## Nebulin (NEB), Bos taurus

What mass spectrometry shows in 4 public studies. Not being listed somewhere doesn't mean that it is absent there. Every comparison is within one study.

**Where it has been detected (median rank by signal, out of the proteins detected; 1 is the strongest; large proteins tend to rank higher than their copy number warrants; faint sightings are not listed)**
longissimus thoracis muscle	no. 4 of 600 (1 study)
skeletal muscle	no. 28 of 580 (2 studies, 17 to 39)

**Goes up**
conventional differentiation medium vs undifferentiated myoblasts in myoblast medium, in primary bovine myoblast lines derived from skeletal muscle and expanded in culture: 3.4× (n=2)